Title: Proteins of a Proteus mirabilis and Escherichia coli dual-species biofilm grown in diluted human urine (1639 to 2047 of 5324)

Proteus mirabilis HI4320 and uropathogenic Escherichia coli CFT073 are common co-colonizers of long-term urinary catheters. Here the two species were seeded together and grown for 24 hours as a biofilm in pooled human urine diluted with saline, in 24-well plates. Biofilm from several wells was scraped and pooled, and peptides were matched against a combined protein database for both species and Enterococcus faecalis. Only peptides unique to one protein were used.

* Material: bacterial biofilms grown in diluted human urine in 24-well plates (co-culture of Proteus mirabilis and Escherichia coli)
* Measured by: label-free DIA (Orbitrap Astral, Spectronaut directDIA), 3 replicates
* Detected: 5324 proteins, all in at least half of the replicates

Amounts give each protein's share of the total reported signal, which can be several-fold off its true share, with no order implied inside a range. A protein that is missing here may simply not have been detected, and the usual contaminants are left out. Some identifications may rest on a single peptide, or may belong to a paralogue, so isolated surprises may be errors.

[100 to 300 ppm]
* aroA – 3-phosphoshikimate 1-carboxyvinyltransferase from Escherichia coli
* aroE – Shikimate dehydrogenase (NADP(+)) from Proteus mirabilis
* betA – Oxygen-dependent choline dehydrogenase from Proteus mirabilis
* dcyD – D-cysteine desulfhydrase from Escherichia coli
* epd – D-erythrose-4-phosphate dehydrogenase from Proteus mirabilis
* fhs – Formate--tetrahydrofolate ligase from Proteus mirabilis
* frc – Formyl-CoA:oxalate CoA-transferase from Escherichia coli
* fumC – Fumarate hydratase class II from Escherichia coli
* iroB – Enterobactin C-glucosyltransferase from Escherichia coli
* menD – 2-succinyl-5-enolpyruvyl-6-hydroxy-3-cyclohexene-1-carboxylate synthase from Proteus mirabilis
* mnmG – tRNA uridine 5-carboxymethylaminomethyl modification enzyme MnmG from Proteus mirabilis
* murA – UDP-N-acetylglucosamine 1-carboxyvinyltransferase from Proteus mirabilis
* nuoG – NADH-quinone oxidoreductase subunit G from Escherichia coli
* nuoN – NADH-quinone oxidoreductase subunit N from Proteus mirabilis
* pdxH – Pyridoxine/pyridoxamine 5'-phosphate oxidase from Proteus mirabilis
* proA – Gamma-glutamyl phosphate reductase from Escherichia coli
* rplY – Large ribosomal subunit protein bL25 from Proteus mirabilis
* rsmA – Ribosomal RNA small subunit methyltransferase A from Proteus mirabilis
* seqA – Negative modulator of initiation of replication from Proteus mirabilis
* treA – Periplasmic trehalase from Escherichia coli
* uvrB – UvrABC system protein B from Proteus mirabilis
* WP_000007116.1 – ATP-dependent RNA helicase RhlE
* WP_000017354.1 – glycerol-3-phosphate 1-O-acyltransferase PlsB
* WP_000076277.1 – ribonuclease R
* WP_000080885.1 – cyclic pyranopterin monophosphate synthase MoaC
* WP_000091466.1 – transcriptional regulator
* WP_000096784.1 – colanic acid biosynthesis phosphomannomutase CpsG
* WP_000151242.1 – MHS family MFS transporter YdfJ
* WP_000162574.1 – SsrA-binding protein SmpB
* WP_000200106.1 – bifunctional chorismate mutase/prephenate dehydratase
* WP_000208182.1
* WP_000256450.1 – 30S ribosomal protein S16
* WP_000284277.1 – fumarylacetoacetate hydrolase family protein
* WP_000359446.1 – peptidase T
* WP_000420625.1 – curved DNA-binding protein
* WP_000460035.1 – signal recognition particle protein
* WP_000485012.1 – exoribonuclease II
* WP_000499788.1 – tRNA uridine-5-carboxymethylaminomethyl(34) synthesis enzyme MnmG
* WP_000553553.1 – cytidine deaminase
* WP_000570668.1 – ribosome-dependent GTPase TypA
* WP_000580417.1 – envelope stress sensor histidine kinase CpxA
* WP_000584549.1 – bifunctional tetrahydrofolate synthase/dihydrofolate synthase
* WP_000653952.1 – DNA-directed RNA polymerase subunit beta'
* WP_000669831.1 – oxidative stress defense protein
* WP_000673464.1 – DNA polymerase III subunit beta
* WP_000684325.1 – 30S ribosomal protein S6--L-glutamate ligase
* WP_000848387.1 – replication initiation negative regulator SeqA
* WP_000869177.1 – bifunctional D-glycero-beta-D-manno-heptose-7-phosphate kinase/D-glycero-beta-D-manno-heptose 1-phosphate adenylyltransferase HldE
* WP_001019207.1 – addiction module toxin, GnsA/GnsB family
* WP_001019923.1 – YagU family protein
* WP_001068682.1 – thioredoxin-dependent thiol peroxidase
* WP_001125331.1 – TIGR04211 family SH3 domain-containing protein
* WP_001131236.1 – glycine betaine ABC transporter substrate-binding protein OsmF
* WP_001139613.1 – GTP cyclohydrolase I FolE
* WP_001148001.1 – transcription elongation factor GreA
* WP_001154183.1 – bifunctional thioredoxin/glutathione peroxidase
* WP_001170643.1 – mannose-6-phosphate isomerase
* WP_001185665.1 – cell division topological specificity factor MinE
* WP_001202329.1 – Rcs stress response system protein RcsF
* WP_001219315.1 – fructokinase
* WP_001252744.1 – acetolactate synthase small subunit
* WP_001287521.1 – transcription termination/antitermination protein NusG
* WP_001295556.1 – preprotein translocase subunit SecG
* WP_001298588.1 – serine endoprotease DegQ
* WP_001298614.1 – glutamate/aspartate ABC transporter substrate-binding protein GltI
* WP_001304428.1 – nitrate transporter NarK
* WP_001305214.1 – porphyrinogen peroxidase
* WP_001346533.1 – arginine deiminase
* WP_002383111.1 – ribonucleoside hydrolase RihC
* WP_004242698.1 – molecular chaperone
* WP_004243201.1 – hypothetical protein
* WP_004243294.1 – glutamine amidotransferase
* WP_004243305.1 – DUF4878 domain-containing protein
* WP_004243585.1 – Kdo(2)-lipid IV(A) acyltransferase
* WP_004243597.1 – response regulator transcription factor
* WP_004244203.1 – 5-dehydro-4-deoxy-D-glucuronate isomerase
* WP_004244214.1 – transcriptional repressor AgaR
* WP_004244263.1 – SPFH domain-containing protein
* WP_004244300.1 – DUF1116 domain-containing protein
* WP_004244434.1 – Tol-Pal system protein TolQ
* WP_004244482.1 – transcriptional regulator CecR
* WP_004244504.1 – GTP cyclohydrolase I FolE
* WP_004244525.1 – imidazole glycerol phosphate synthase subunit HisH
* WP_004244532.1 – glutathione S-transferase
* WP_004244559.1 – ATP-dependent Clp protease ATP-binding subunit ClpA
* WP_004244761.1 – 23S rRNA pseudouridine(1911/1915/1917) synthase RluD
* WP_004245014.1 – D-serine transporter DsdX
* WP_004245032.1 – LemA family protein
* WP_004245460.1 – acyl-ACP--UDP-N-acetylglucosamine O-acyltransferase
* WP_004245521.1 – thymidylate synthase
* WP_004245571.1 – CYTH domain-containing protein
* WP_004245614.1 – HpcH/HpaI aldolase/citrate lyase family protein
* WP_004246107.1 – NAD(P)H-flavin reductase
* WP_004246229.1 – RidA family protein
* WP_004246349.1 – UDP-N-acetylglucosamine 2-epimerase (non-hydrolyzing)
* WP_004246490.1 – dUTP diphosphatase
* WP_004246753.1 – DeoR/GlpR family transcriptional regulator
* WP_004246787.1 – phosphate ABC transporter ATP-binding protein PstB
* WP_004246899.1 – preprotein translocase subunit SecE
* WP_004246943.1 – preprotein translocase subunit SecY
* WP_004247091.1 – dTMP kinase
* WP_004247209.1 – protein translocase subunit SecF
* WP_004247295.1 – DASS family sodium-coupled anion symporter
* WP_004247440.1 – amino acid ABC transporter permease
* WP_004247993.1 – YcgL domain-containing protein
* WP_004248410.1 – phospholipid-binding lipoprotein MlaA
* WP_004248711.1 – DNA polymerase III subunit alpha
* WP_004249165.1 – excinuclease ABC subunit UvrA
* WP_004249509.1 – PTS glucose transporter subunit IIBC
* WP_004249599.1 – sugar phosphate isomerase/epimerase family protein
* WP_004249643.1 – miniconductance mechanosensitive channel MscM
* WP_004249710.1 – DNA-binding transcriptional regulator CytR
* WP_004249859.1 – phosphoglycolate phosphatase
* WP_004250983.1 – glutamate:gamma-aminobutyrate antiporter
* WP_004252479.1 – hydroxyacylglutathione hydrolase
* WP_012367447.1
* WP_012367483.1 – acyl-CoA thioesterase II
* WP_012367572.1 – nicotinamide-nucleotide amidase
* WP_012367666.1
* WP_012367706.1 – replication-associated recombination protein A
* WP_012367809.1
* WP_012367935.1
* WP_012367970.1 – bifunctional indole-3-glycerol-phosphate synthase TrpC/phosphoribosylanthranilate isomerase TrpF
* WP_012368163.1
* WP_012368391.1 – DEAD/DEAH box helicase
* WP_012368499.1
* WP_012368519.1 – DNA polymerase I
* WP_012368637.1 – type II toxin-antitoxin system HipA family toxin
* WP_012368663.1
* WP_012368896.1 – hypothetical protein
* WP_026090516.1 – DEAD/DEAH family ATP-dependent RNA helicase
* WP_041707091.1
* WP_086935863.1 – thiamine ABC transporter substrate binding subunit
* xseA – Exodeoxyribonuclease 7 large subunit from Proteus mirabilis
* zapB – Cell division protein ZapB from Proteus mirabilis

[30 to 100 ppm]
* bioH – Pimeloyl-[acyl-carrier protein] methyl ester esterase from Proteus mirabilis
* clsA – Cardiolipin synthase A from Proteus mirabilis
* cutC – PF03932 family protein CutC from Proteus mirabilis
* cysI – Sulfite reductase [NADPH] hemoprotein beta-component from Proteus mirabilis
* dadX – Alanine racemase, catabolic from Escherichia coli
* ettA – Energy-dependent translational throttle protein EttA from Escherichia coli
* ftsP – Cell division protein FtsP from Proteus mirabilis
* fucI – L-fucose isomerase from Escherichia coli
* glcB – Malate synthase G from Escherichia coli
* glmU – Bifunctional protein GlmU from Escherichia coli
* gltX – Glutamate--tRNA ligase from Escherichia coli
* gshB – Glutathione synthetase from Escherichia coli
* hemC – Porphobilinogen deaminase from Escherichia coli
* hflD – High frequency lysogenization protein HflD homolog from Proteus mirabilis
* hisA – 1-(5-phosphoribosyl)-5-[(5-phosphoribosylamino)methylideneamino] imidazole-4-carboxamide isomerase from Proteus mirabilis
* hisD – Histidinol dehydrogenase from Escherichia coli
* ispF – 2-C-methyl-D-erythritol 2,4-cyclodiphosphate synthase from Proteus mirabilis
* lexA – LexA repressor from Proteus mirabilis
* lolB – Outer-membrane lipoprotein LolB from Escherichia coli
* lpxC – UDP-3-O-acyl-N-acetylglucosamine deacetylase from Proteus mirabilis
* mdtC – Multidrug resistance protein MdtC from Escherichia coli
* metJ – Met repressor from Proteus mirabilis
* miaA – tRNA dimethylallyltransferase from Proteus mirabilis
* miaB – tRNA-2-methylthio-N(6)-dimethylallyladenosine synthase from Proteus mirabilis
* nhaA – Na(+)/H(+) antiporter NhaA from Proteus mirabilis
* nuoA – NADH-quinone oxidoreductase subunit A from Proteus mirabilis
* nuoI – NADH-quinone oxidoreductase subunit I from Proteus mirabilis
* PMI2039 – UPF0231 protein PMI2039 from Proteus mirabilis
* PMI3225 – UPF0114 protein PMI3225 from Proteus mirabilis
* proS – Proline--tRNA ligase from Proteus mirabilis
* recR – Recombination protein RecR from Proteus mirabilis
* rhlB – ATP-dependent RNA helicase RhlB from Proteus mirabilis
* rnc – Ribonuclease 3 from Proteus mirabilis
* rsmH – Ribosomal RNA small subunit methyltransferase H from Escherichia coli
* secA – Protein translocase subunit SecA from Proteus mirabilis
* ubiG – Ubiquinone biosynthesis O-methyltransferase from Proteus mirabilis
* ureG – Urease accessory protein UreG from Proteus mirabilis
* WP_000004399.1 – crotonobetainyl-CoA hydratase
* WP_000024725.1 – tellurite resistance TerB family protein
* WP_000046300.1 – inorganic triphosphatase
* WP_000081882.1 – maltodextrin phosphorylase
* WP_000096035.1 – methionine synthase
* WP_000096851.1 – molybdate ABC transporter ATP-binding protein ModF
* WP_000100429.1 – NADPH-dependent 7-cyano-7-deazaguanine reductase QueF
* WP_000108995.1 – histidinol-phosphate transaminase
* WP_000111043.1 – pyruvate formate lyase 1-activating protein
* WP_000135058.1 – DNA-directed RNA polymerase subunit omega
* WP_000149725.1 – hypothetical protein
* WP_000166277.1 – ribosome biogenesis factor YjgA
* WP_000183060.1 – UTP--glucose-1-phosphate uridylyltransferase GalF
* WP_000186369.1 – Nramp family divalent metal transporter
* WP_000187594.1 – DNA-binding transcriptional regulator NagC
* WP_000189167.1 – nitroreductase NfsA
* WP_000195961.1 – serine-type D-Ala-D-Ala carboxypeptidase
* WP_000215151.1 – 2-amino-4-hydroxy-6-hydroxymethyldihydropteridine diphosphokinase
* WP_000227959.1 – bifunctional demethylmenaquinone methyltransferase/2-methoxy-6-polyprenyl-1,4-benzoquinol methylase UbiE
* WP_000242755.1 – cAMP-activated global transcriptional regulator CRP
* WP_000249989.1 – DNA polymerase I
* WP_000250640.1 – aldo/keto reductase family oxidoreductase
* WP_000267670.1 – fructosamine kinase family protein
* WP_000288132.1 – beta-ketoacyl-ACP synthase III
* WP_000323571.1 – universal stress protein UspA
* WP_000343172.1 – cell division protein DamX
* WP_000368046.1 – posphoenolpyruvate synthetase regulatory kinase/phosphorylase PpsR
* WP_000413174.1 – site-specific DNA-methyltransferase
* WP_000429656.1 – BolA family iron metabolism protein IbaG
* WP_000439850.1 – 3-dehydroquinate synthase
* WP_000471858.1 – magnesium-translocating P-type ATPase
* WP_000486943.1 – aromatic amino acid transaminase
* WP_000505872.1 – redox-regulated ATPase YchF
* WP_000513737.1 – DUF1869 domain-containing protein
* WP_000531177.1 – glutathionyl-hydroquinone reductase YqjG
* WP_000537432.1 – thioredoxin-disulfide reductase
* WP_000611804.1 – glutamate--cysteine ligase
* WP_000627995.1 – nucleotide 5'-monophosphate nucleosidase PpnN
* WP_000691951.1 – DUF1471 family periplasmic protein YahO
* WP_000699135.1 – 4-phosphoerythronate dehydrogenase PdxB
* WP_000712252.1 – serine protease inhibitor ecotin
* WP_000715230.1 – bifunctional protein-disulfide isomerase/oxidoreductase DsbC
* WP_000749899.1 – phosphoporin PhoE
* WP_000763758.1 – FMN-binding protein MioC
* WP_000781042.1 – threonine synthase
* WP_000786915.1 – tRNA (guanosine(46)-N7)-methyltransferase TrmB
* WP_000789589.1 – glutamate/aspartate:proton symporter GltP
* WP_000792545.1
* WP_000800457.1 – peptidylprolyl isomerase SurA
* WP_000807752.1 – flavodoxin
* WP_000829498.1 – fumarate reductase iron-sulfur protein
* WP_000852287.1 – molybdopterin synthase catalytic subunit MoaE
* WP_000871498.1 – beta-glucosidase BglX
* WP_000877109.1 – YceH family protein
* WP_000880185.1 – imidazole glycerol phosphate synthase subunit HisF
* WP_000908034.1 – Fe-S cluster assembly protein SufD
* WP_000918171.1 – bifunctional glycosyl transferase/transpeptidase
* WP_000927647.1 – CDP-glycerol glycerophosphotransferase family protein
* WP_000985549.1 – sugar-phosphatase
* WP_001008535.1 – 3-oxoacyl-ACP reductase FabG
* WP_001018618.1 – flavodoxin FldA
* WP_001028318.1 – TIGR01777 family oxidoreductase
* WP_001034892.1 – siderophore enterobactin receptor FepA
* WP_001040205.1 – 30S ribosome-binding factor RbfA
* WP_001040647.1 – signal recognition particle-docking protein FtsY
* WP_001043386.1
* WP_001054420.1 – ribosome assembly RNA-binding protein YhbY
* WP_001060232.1 – AMP nucleosidase
* WP_001109453.1 – hydroxyacylglutathione hydrolase GloC
* WP_001114872.1 – AgaS family sugar isomerase
* WP_001118930.1 – 30S ribosomal protein S14
* WP_001120806.1 – Si-specific NAD(P)(+) transhydrogenase
* WP_001132480.1 – efflux RND transporter permease AcrB
* WP_001140433.1 – 50S ribosomal protein L30
* WP_001159065.1 – glutamine ABC transporter permease GlnP
* WP_001160737.1 – heavy metal-binding domain-containing protein
* WP_001163136.1 – pitrilysin family protein
* WP_001169659.1 – DsrE/F sulfur relay family protein YchN
* WP_001182956.1 – N(4)-acetylcytidine aminohydrolase
* WP_001203415.1 – hexitol phosphatase HxpA
* WP_001203437.1 – outer membrane protein assembly factor BamE
* WP_001204945.1 – cellulose biosynthesis c-di-GMP-binding protein BcsE
* WP_001219160.1 – gamma-glutamylcyclotransferase
* WP_001237802.1 – lactoylglutathione lyase
* WP_001260694.1 – proline--tRNA ligase
* WP_001262123.1 – universal stress protein UspE
* WP_001265443.1 – UDP-glucose 4-epimerase GalE
* WP_001274684.1 – phosphoribulokinase
* WP_001277797.1 – succinyl-diaminopimelate desuccinylase
* WP_001281890.1 – DNA topoisomerase IV subunit A
* WP_001285288.1 – glutamate 5-kinase
* WP_001287497.1 – N(6)-hydroxylysine O-acetyltransferase IucB
* WP_001291262.1 – class I chromate reductase YieF
* WP_001295188.1 – oligoribonuclease
* WP_001295263.1 – YihD family protein
* WP_001295424.1 – uridine kinase
* WP_001295808.1 – DNA-binding transcriptional activator/c-di-GMP phosphodiesterase PdeL
* WP_001296148.1 – alpha,alpha-trehalose-phosphate synthase
* WP_001296518.1 – D-xylose ABC transporter substrate-binding protein
* WP_001298417.1 – superoxide dismutase
* WP_001298497.1 – deoxyribose-phosphate aldolase
* WP_001303675.1 – 2-hydroxy-3-oxopropionate reductase
* WP_001304841.1 – pyrroline-5-carboxylate reductase
* WP_001306174.1 – hypothetical protein
* WP_001312167.1 – heme ABC transporter substrate-binding protein ChuT
* WP_001327229.1 – penicillin-binding protein activator LpoB
* WP_001331683.1 – glutathione-dependent disulfide-bond oxidoreductase
* WP_001443134.1 – peptidyl-dipeptidase Dcp
* WP_001443191.1 – glucose-1-phosphatase
* WP_001468228.1 – glutamate synthase large subunit
* WP_002355114.1 – TVP38/TMEM64 family protein
* WP_002383065.1 – PTS mannose/fructose/sorbose transporter subunit IIAB
* WP_002413403.1 – ABC transporter ATP-binding protein
* WP_004239723.1 – thioesterase domain-containing protein
* WP_004242564.1 – copper homeostasis membrane protein CopD
* WP_004242571.1 – GAF domain-containing protein
* WP_004242576.1 – OprD family outer membrane porin
* WP_004242756.1 – zinc ABC transporter ATP-binding protein ZnuC
* WP_004242909.1 – GNAT family N-acetyltransferase
* WP_004242994.1 – dethiobiotin synthase
* WP_004243041.1 – HTH-type transcriptional regulator CysB
* WP_004243142.1 – DNA-binding transcriptional activator PunR
* WP_004243223.1 – fimbria/pilus periplasmic chaperone
* WP_004243316.1 – stationary-phase-induced ribosome-associated protein
* WP_004243436.1 – spermidine N1-acetyltransferase
* WP_004243477.1 – universal stress protein
* WP_004243692.1 – NADH-quinone oxidoreductase subunit NuoF
* WP_004243765.1 – acetyl-CoA C-acyltransferase FadI
* WP_004243807.1 – Dyp-type peroxidase
* WP_004243867.1 – two-component system response regulator GlrR
* WP_004243896.1 – sigma-E factor regulatory protein RseB
* WP_004244352.1 – 2-C-methyl-D-erythritol 4-phosphate cytidylyltransferase
* WP_004244436.1 – cell envelope integrity protein TolA
* WP_004244477.1 – Bax inhibitor-1/YccA family protein
* WP_004244520.1 – YbaK/prolyl-tRNA synthetase associated domain-containing protein
* WP_004244549.1 – arginine ABC transporter permease ArtQ
* WP_004244674.1 – ABC transporter ATP-binding protein
* WP_004244763.1 – ribosome-associated translation inhibitor RaiA
* WP_004244773.1 – signal recognition particle protein
* WP_004244806.1 – class II glutamine amidotransferase
* WP_004244829.1 – XTP/dITP diphosphatase
* WP_004244894.1 – helix-turn-helix transcriptional regulator
* WP_004244947.1 – homoprotocatechuate degradation operon regulator HpaR
* WP_004245126.1 – ribokinase
* WP_004245188.1 – TonB system transport protein ExbD
* WP_004245326.1 – ribonuclease G
* WP_004245402.1 – anaerobic glycerol-3-phosphate dehydrogenase subunit GlpC
* WP_004245519.1 – nucleotidyl transferase AbiEii/AbiGii toxin family protein
* WP_004245558.1 – ADP-ribose diphosphatase
* WP_004245660.1 – Na/Pi cotransporter family protein
* WP_004245722.1 – anaerobic C4-dicarboxylate transporter
* WP_004246054.1 – D-alanyl-D-alanine carboxypeptidase DacA
* WP_004246119.1 – ubiquinone biosynthesis regulatory protein kinase UbiB
* WP_004246120.1 – SCP2 domain-containing protein
* WP_004246130.1 – hypothetical protein
* WP_004246135.1 – GNAT family N-acetyltransferase
* WP_004246142.1 – acetolactate synthase large subunit
* WP_004246316.1 – sugar/pyridoxal phosphate phosphatase YigL
* WP_004246317.1 – lysophospholipase L2
* WP_004246366.1 – acetolactate synthase 2 small subunit
* WP_004246370.1 – DUF413 domain-containing protein
* WP_004246415.1 – cell division protein FtsN, partial
* WP_004246647.1 – ADP compounds hydrolase NudE
* WP_004246712.1 – iron chelate uptake ABC transporter family permease subunit
* WP_004246759.1 – OsmC family protein
* WP_004246793.1 – transcription elongation factor GreB
* WP_004246812.1 – 23S rRNA pseudouridine(2604) synthase RluF
* WP_004246852.1 – 23S rRNA (adenine(2030)-N(6))-methyltransferase RlmJ
* WP_004247128.1 – hypothetical protein
* WP_004247250.1 – DNA polymerase III subunit gamma/tau
* WP_004247258.1 – Tm-1-like ATP-binding domain-containing protein
* WP_004247328.1 – MR/P fimbria usher protein MrpC
* WP_004247405.1 – 3-deoxy-7-phosphoheptulonate synthase
* WP_004247681.1 – bifunctional 23S rRNA (guanine(2069)-N(7))-methyltransferase RlmK/23S rRNA (guanine(2445)-N(2))-methyltransferase RlmL
* WP_004247801.1 – 16S rRNA pseudouridine(516) synthase RsuA
* WP_004248199.1 – ATP-binding protein
* WP_004248255.1 – class II fructose-bisphosphatase
* WP_004248376.1 – class Ia ribonucleoside-diphosphate reductase subunit beta
* WP_004248440.1 – CerR family C-terminal domain-containing protein
* WP_004248875.1 – lysoplasmalogenase
* WP_004248929.1 – FAD-dependent oxidoreductase
* WP_004249111.1 – Hcp family type VI secretion system effector
* WP_004249931.1 – glycosyltransferase
* WP_004252055.1 – secondary thiamine-phosphate synthase enzyme YjbQ
* WP_004252255.1 – multidrug efflux MFS transporter periplasmic adaptor subunit EmrA
* WP_004252258.1 – bifunctional acetate--CoA ligase family protein/GNAT family N-acetyltransferase
* WP_012367498.1 – bifunctional glutathionylspermidine amidase/synthase
* WP_012367512.1
* WP_012367518.1 – IucA/IucC family protein
* WP_012367614.1 – hypothetical protein
* WP_012367684.1
* WP_012367703.1
* WP_012367708.1
* WP_012367716.1
* WP_012367728.1
* WP_012367743.1
* WP_012367767.1 – lipoprotein-releasing ABC transporter permease subunit LolC
* WP_012367880.1 – MurR/RpiR family transcriptional regulator
* WP_012367896.1
* WP_012367911.1 – HlyD family efflux transporter periplasmic adaptor subunit
* WP_012367927.1 – ABC-F family ATPase
* WP_012367933.1
* WP_012367976.1 – zinc transporter ZntB
* WP_012367984.1
* WP_012368009.1
* WP_012368037.1 – magnesium transporter
* WP_012368101.1 – NADH-quinone oxidoreductase subunit L
* WP_012368107.1 – alanine racemase
* WP_012368128.1 – tRNA (cytosine(32)/uridine(32)-2'-O)-methyltransferase TrmJ
* WP_012368164.1 – flagellar biogenesis regulator UmoC
* WP_012368253.1 – SAM-dependent methyltransferase TehB
* WP_012368268.1 – 5-(carboxyamino)imidazole ribonucleotide mutase
* WP_012368271.1 – multifunctional acyl-CoA thioesterase I/protease I/lysophospholipase L1
* WP_012368272.1
* WP_012368278.1 – glycoside hydrolase family 32 protein
* WP_012368303.1
* WP_012368305.1
* WP_012368419.1
* WP_012368439.1
* WP_012368502.1
* WP_012368534.1
* WP_012368606.1
* WP_012368616.1
* WP_012368650.1
* WP_012368655.1 – glycosyltransferase family 4 protein
* WP_012368657.1 – glycosyltransferase family 9 protein
* WP_012368661.1 – ADP-glyceromanno-heptose 6-epimerase
* WP_012368681.1
* WP_012368687.1
* WP_012368776.1
* WP_012368796.1 – menaquinone-dependent protoporphyrinogen IX dehydrogenase
* WP_012368798.1
* WP_012368815.1
* WP_012368816.1
* WP_012368837.1 – SIR2 family protein
* WP_012368844.1
* WP_170827679.1 – ABC transporter substrate-binding protein